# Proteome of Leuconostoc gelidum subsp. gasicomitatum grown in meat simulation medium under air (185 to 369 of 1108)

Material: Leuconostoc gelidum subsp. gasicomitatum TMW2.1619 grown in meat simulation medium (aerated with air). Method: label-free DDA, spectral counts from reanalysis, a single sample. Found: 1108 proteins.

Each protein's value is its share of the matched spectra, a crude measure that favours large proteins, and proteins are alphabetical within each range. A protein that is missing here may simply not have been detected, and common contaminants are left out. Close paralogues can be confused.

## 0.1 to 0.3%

| Gene name | Accession | Protein name |
| --- | --- | --- |
| atpG | A0A9Q3SYH0 | ATP synthase gamma chain |
| atpH | A0A9Q3SV77 | ATP synthase subunit delta |
| C122C_0048 | A0ABP2B8N0 | D-lactate dehydrogenase |
| C122C_0193 | A0A9Q3SUC7 | Exopolyphosphatase |
| C122C_0214 | A0A9Q3XSZ2 | Hemolysins and related proteins containing CBS domains |
| C122C_0255 | A0A9Q3SWE9 | ABC transporter substrate-binding protein |
| C122C_0258 | A0A9Q3XTU5 | ABC-type quaternary amine transporter |
| C122C_0330 | A0A9Q3SXQ6 | Pseudouridine synthase |
| C122C_0588 | A0A9Q3SYT1 | DNA-binding protein HU |
| C122C_1006 | A0A9Q3XVQ0 | YtxH domain-containing protein |
| C122C_1198 | A0ABM9UZW7 | NADH-dependent butanol dehydrogenase A |
| C122C_1255 | A0A9Q3T0J1 | SPFH domain-containing protein |
| C122C_1269 | A0ABM9V026 | Aminopeptidase YpdF (MP-, MA-, MS-, AP-, NP-specific) |
| C122C_1505 | A0A9Q3SWU2 | Deoxyadenosine kinase / Deoxyguanosine kinase |
| C122C_1531 | A0ABM9V761 | Uncharacterized ATPase (AAA family) associated with cysteine desulfurase |
| C122C_1576 | A0A9Q3SWF7 | Phosphoketolase family protein |
| C122C_1610 | A0ABM9V7V5 | Fructose-bisphosphate aldolase class II |
| C122C_1782 | A0ABM9VA29 | Oxidoreductase ion channel |
| C122C_1818 | A0ABP2B2A4 | Hypoxanthine phosphoribosyltransferase |
| C122C_1982 | A0ABM9UZ87 | Xaa-Pro dipeptidyl-peptidase |
| cshB | A0A9Q3T054 | DEAD-box ATP-dependent RNA helicase CshB |
| dnaB | A0A9Q3SW15 | Replicative DNA helicase |
| dnaG | A0AB35FZS7 | DNA primase |
| dnaN | A0AB35FYF8 | Beta sliding clamp |
| efp | A0A9Q3SXD3 | Elongation factor P |
| fabF | A0AB35FXD6 | 3-oxoacyl-[acyl-carrier-protein] synthase 2 |
| ftsY | A0A9Q3T0A0 | Signal recognition particle receptor FtsY |
| glf | A0AB35FXB1 | UDP-galactopyranose mutase |
| glyA | A0AB35G0V5 | Serine hydroxymethyltransferase |
| guaA | A0AB35FZ54 | GMP synthase [glutamine-hydrolyzing] |
| hflX | A0A9Q3XSJ8 | GTPase HflX |
| infC | A0A9Q3SZX6 | Translation initiation factor IF-3 |
| KII88_00870 | A0AB35FWW1 | Aminotransferase |
| KII88_00940 | A0AB35FWK3 | GTP diphosphokinase |
| KII88_02230 | A0AB35FXK4 | M3 family oligoendopeptidase |
| KII88_04460 | A0AB35FYN1 | IMP dehydrogenase |
| KII88_06155 | A0AB35FZS0 | Aldo/keto reductase |
| KII88_07480 | A0AB35G0L3 | DNA polymerase III polC-type |
| KII88_08400 | A0AB35G168 | Cyclic-di-AMP phosphodiesterase |
| KII88_08650 | A0AB35G0Y9 | Helix-turn-helix transcriptional regulator |
| KIJ07_03275 | A0ABS7V251 | Quaternary amine transport ATP-binding protein |
| KIJ07_06425 | A0ABS7V3Z0 | tRNA-dihydrouridine synthase |
| KIJ12_00400 | A0A9Q3SVL0 | Glycoside hydrolase family 65 protein |
| KIJ12_00790 | A0A9Q3SU32 | Peptidoglycan bridge formation glycyltransferase FemA/FemB family protein |
| KIJ12_00810 | A0A9Q3SX59 | Nitroreductase family protein |
| KIJ12_01820 | A0A9Q3XSH8 | ATP-binding protein |
| KIJ12_02185 | A0A9Q3SW24 | Glucokinase |
| KIJ12_02245 | A0A9Q3SWP8 | DUF4479 and tRNA-binding domain-containing protein |
| KIJ12_05060 | A0A9Q3SX80 | Stress response regulator gls24 homolog |
| KIJ12_06985 | A0A9Q3SZG7 | LCP family protein |
| KIJ12_07595 | A0A9Q3XTR9 | ABC-F family ATP-binding cassette domain-containing protein |
| KIJ12_08070 | A0A9Q3SWK4 | RsmF rRNA methyltransferase first C-terminal domain-containing protein |
| KIJ12_08930 | A0A9Q3SZ53 | Bifunctional oligoribonuclease/PAP phosphatase NrnA |
| KIJ12_09245 | A0A9Q3SYK5 | YbbR-like protein |
| KIJ12_09595 | A0A9Q3SYX8 | PBP1A family penicillin-binding protein |
| lepA | A0ABS7V554 | Elongation factor 4 |
| leuS | A0AB35FZN8 | Leucine--tRNA ligase |
| ligA | A0AB35G0Y7 | DNA ligase |
| menD | A0A9Q3XTB0 | 2-succinyl-5-enolpyruvyl-6-hydroxy-3-cyclohexene-1-carboxylate synthase |
| mfd | A0AB35G2F6 | Transcription-repair-coupling factor |
| mreB | A0AB35FY89 | Cell shape-determining protein MreB |
| murA | A0A9Q3SYM9 | UDP-N-acetylglucosamine 1-carboxyvinyltransferase |
| murC | A0ABS7V2S2 | UDP-N-acetylmuramate--L-alanine ligase |
| murE | A0A9Q3SX47 | UDP-N-acetylmuramyl-tripeptide synthetase |
| nusA | A0A9Q3SXR6 | Transcription termination/antitermination protein NusA |
| plsX | A0AB35FZZ6 | Phosphate acyltransferase |
| ppcA | A0AB35G241 | Phosphoenolpyruvate carboxylase |
| prs | A0A9Q3XSF8 | Ribose-phosphate pyrophosphokinase |
| purA | A0A9Q3XTU7 | Adenylosuccinate synthetase |
| purB | A0AB35FYQ4 | Adenylosuccinate lyase |
| purR | A0A9Q3SVX8 | Pur operon repressor |
| rplM | A0A9Q3SY02 | Large ribosomal subunit protein uL13 |
| rplS | A0A9Q3T089 | Large ribosomal subunit protein bL19 |
| rplU | A0A9Q3SW71 | Large ribosomal subunit protein bL21 |
| rplV | A0A9Q3SUR0 | Large ribosomal subunit protein uL22 |
| rpsF | A0A9Q3SWN7 | Small ribosomal subunit protein bS6 |
| rpsJ | A0A9Q3SUQ7 | Small ribosomal subunit protein uS10 |
| rpsP | A0A9Q3XUV9 | Small ribosomal subunit protein bS16 |
| thyA | A0ABS7V3A9 | Thymidylate synthase |
| treR | A0AB35G1P9 | Trehalose operon repressor |
| xth | A0A9Q3SX32 | Exodeoxyribonuclease III |
| ychF | A0A9Q3SYG9 | Ribosome-binding ATPase YchF |
| ylqF | A0A9Q3SX00 | Ribosome biogenesis GTPase A |
| yqeH | A0AB35FXV2 | Ribosome biogenesis GTPase YqeH |

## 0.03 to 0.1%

| Symbol | Accession | Name |
| --- | --- | --- |
| aroC | A0AB35G0Z4 | Chorismate synthase |
| C122C_0019 | A0ABM9V5S4 | Glycerophosphoryl diester phosphodiesterase |
| C122C_0047 | A0A9Q3XSY8 | 2-hydroxy-3-oxopropionate reductase |
| C122C_0155 | A0ABM9V4Y4 | Replication-associated protein |
| C122C_0427 | A0ABM9V2H8 | PTS system, fructose-specific IIA component / PTS system, fructose-specific IIB component / PTS system, fructose-specific IIC component |
| C122C_0464 | A0ABM9V2G9 | Phosphate transport ATP-binding protein PstB (TC 3.A.1.7.1) |
| C122C_0486 | A0ABP2B383 | AAA+ ATPase domain-containing protein |
| C122C_0538 | A0ABM9V1F0 | Alanine racemase |
| C122C_0540 | A0ABP2B4S1 | DinG family ATP-dependent helicase YoaA |
| C122C_0546 | A0A9Q3SYB4 | Class I SAM-dependent RNA methyltransferase |
| C122C_0576 | A0A9Q3SWI0 | GatB/YqeY domain-containing protein |
| C122C_0616 | A0A9Q3SWE8 | Aspartokinase |
| C122C_0656 | A0ABM9V149 | Pyruvate oxidase |
| C122C_0760 | A0A9Q3SXP4 | Aminoacyltransferase FemA |
| C122C_0885 | A0ABM9V3Q7 | 3-oxoacyl-[acyl-carrier protein] reductase |
| C122C_0891 | A0A9Q3XSR4 | acetyl-CoA carboxytransferase |
| C122C_0933 | A0A9Q3SXM9 | DnaD domain protein |
| C122C_0940 | A0A9Q3SVX7 | BMP family ABC transporter substrate-binding protein |
| C122C_0995 | A0A9Q3SZ88 | COG1399 protein in cluster with ribosomal protein L32p, Firmicutes subfamily |
| C122C_1065 | A0ABP2BAH5 | Deoxyribose-specific ABC transporter, ATP-binding protein |
| C122C_1217 | A0A9Q3XTA6 | UPF0210 protein C122C_1217 |
| C122C_1226 | A0A9Q3SYN5 | Aerobic energy metabolism |
| C122C_1238 | A0A9Q3SZD6 | 1-acyl-sn-glycerol-3-phosphate acyltransferase |
| C122C_1249 | A0A9Q3T082 | UPF0342 protein C122C_1249 |
| C122C_1263 | A0ABM9V0Q5 | D-3-phosphoglycerate dehydrogenase |
| C122C_1345 | A0ABP2BB42 | Glycosyltransferase |
| C122C_1359 | A0A9Q3XTM0 | Diacylglycerol kinase family lipid kinase |
| C122C_1398 | A0ABP2B750 | DUF2207 domain-containing protein |
| C122C_1463 | A0ABP2B7J4 | PTS system mannose-specific EIIAB component |
| C122C_1501 | A0ABM9V7G7 | ATP-dependent RNA helicase YfmL |
| C122C_1571 | A0A9Q3XTF1 | Transcriptional regulatory protein WalR |
| C122C_1635 | A0A9Q3SYT8 | ABC transporter ATP-binding protein |
| C122C_1672 | A0ABP2B9P1 | Citrate lyase alpha chain |
| C122C_1715 | A0A9Q3SXB7 | ABC-type multidrug transport system, ATPase component |
| C122C_1796 | A0A9Q3XTV1 | Ribose-phosphate pyrophosphokinase |
| C122C_1812 | A0ABP2B2X2 | Cell division protein FtsK |
| C122C_1835 | A0A9Q3SZY5 | ABC transporter substrate-binding protein/permease |
| C122C_1886 | A0A9Q3XTJ8 | Cell division initiation protein DivIVA |
| C122C_1921 | A0A9Q3XV31 | Nicotinamide-nucleotide adenylyltransferase |
| C122C_1960 | A0A9Q3SUY0 | 4-aminobutyrate aminotransferase |
| C122C_1973 | A0A9Q3SY72 | Cof-type HAD-IIB family hydrolase |
| coaE | A0AB35FXK6 | Dephospho-CoA kinase |
| fhs | A0AB35FYW7 | Formate--tetrahydrofolate ligase |
| galT | A0A9Q3SZB6 | Galactose-1-phosphate uridylyltransferase |
| KII88_01235 | A0AB35FXX9 | LCP family protein |
| KII88_02315 | A0AB35FY68 | Endolytic transglycosylase MltG |
| KII88_03830 | A0AB35FYT3 | DAK2 domain-containing protein |
| KII88_06345 | A0AB35G0E6 | Hydroxymethylglutaryl-CoA synthase |
| KII88_07725 | A0AB35G159 | Dihydrofolate reductase |
| KII88_09035 | A0AB35G1C0 | Mannose-6-phosphate isomerase |
| KII88_09050 | A0AB35G1J2 | PTS mannose/fructose/sorbose transporter family subunit IID |
| KII88_09080 | A0AB35G1J1 | Aminopeptidase |
| KII88_09170 | A0AB35G1K9 | DUF2130 domain-containing protein |
| KII88_09180 | A0AB35G1V1 | DEAD/DEAH box helicase family protein |
| KII88_09400 | A0AB35G163 | P-type Ca(2+) transporter |
| KIJ07_03310 | A0ABS7V254 | beta-galactosidase |
| KIJ12_01170 | A0A9Q3XUP5 | Methionine ABC transporter ATP-binding protein |
| KIJ12_01295 | A0A9Q3SWU4 | TatD family hydrolase |
| KIJ12_01440 | A0A9Q3SUA7 | ABC transporter ATP-binding protein |
| KIJ12_02115 | A0A9Q3SUI8 | Nicotinamide phosphoribosyltransferase |
| KIJ12_03390 | A0A9Q3SY48 | Aminopeptidase P family protein |
| KIJ12_05520 | A0A9Q3SYX3 | ABC-F family ATP-binding cassette domain-containing protein |
| KIJ12_06055 | A0A9Q3SY53 | FAD/NAD(P)-binding protein |
| KIJ12_07290 | A0A9Q3XTQ1 | Cation-translocating P-type ATPase |
| KIJ12_07760 | A0A9Q3SZH3 | DegV family protein |
| KIJ12_07840 | A0A9Q3SY95 | RNA-binding protein |
| KIJ12_07860 | A0A9Q3SYU2 | Metal-dependent carboxypeptidase |
| KIJ12_09380 | A0A9Q3T0C1 | Maltose epimerase |
| menE | A0ABM9V513 | 2-succinylbenzoate--CoA ligase |
| murI | A0ABP2B836 | Multifunctional fusion protein |
| mutL | A0ABP2B6U2 | DNA mismatch repair protein MutL |
| nagB | A0A9Q3SZ62 | Glucosamine-6-phosphate deaminase |
| nusB | A0AB35G200 | Transcription antitermination protein NusB |
| obg | A0ABP2B6T7 | GTPase Obg |
| pheS | A0AB35FXA9 | Phenylalanine--tRNA ligase alpha subunit |
| pheT | A0AB35FXQ7 | Phenylalanine--tRNA ligase beta subunit |
| phnC | A0A9Q3SY75 | Phosphonate ABC transporter ATP-binding protein |
| prfB | A0A9Q3SXX2 | Peptide chain release factor 2 |
| proA | A0AB35FXQ0 | Gamma-glutamyl phosphate reductase |
| pyrH | A0A9Q3XWA0 | Uridylate kinase |
| pyrR | A0A9Q3SWQ8 | Bifunctional protein PyrR |
| raiA | A0AB35G175 | Ribosome hibernation promoting factor |
| recD2 | A0A9Q3XUQ9 | ATP-dependent RecD2 DNA helicase |
| rex | A0AB35G1J7 | Redox-sensing transcriptional repressor Rex |
| rlmB | A0AB35G0M8 | 23S rRNA (Guanosine(2251)-2'-O)-methyltransferase RlmB |
| rlmD | A0A9Q3XS81 | 23S rRNA (Uracil(1939)-C(5))-methyltransferase RlmD |
| rnz | A0A9Q3SW69 | Ribonuclease Z |
| rplF | A0A9Q3SUR7 | Large ribosomal subunit protein uL6 |
| rplW | A0A9Q3SWX2 | Large ribosomal subunit protein uL23 |
| rpmA | A0ABP2B425 | Large ribosomal subunit protein bL27 |
| rpsT | A0A9Q3SU97 | Small ribosomal subunit protein bS20 |
| rqcH | A0ABP2B2K0 | Rqc2 homolog RqcH |
| rsfS | A0A9Q3SZ21 | Ribosomal silencing factor RsfS |
| rsmB | A0AB35FYH1 | 16S rRNA (cytosine(967)-C(5))-methyltransferase |
| serS | A0AB35FZY3 | Serine--tRNA ligase |
| tgt | A0A9Q3SZ63 | Queuine tRNA-ribosyltransferase |
| tpiA | A0A9Q3SX70 | Triosephosphate isomerase |
| trpS | A0A9Q3SX07 | Tryptophan--tRNA ligase |
| ubiE | A0A9Q3SYM8 | Demethylmenaquinone methyltransferase |
| uvrC | A0A9Q3SVY8 | UvrABC system protein C |
| xseA | A0A9Q3XSM0 | Exodeoxyribonuclease 7 large subunit |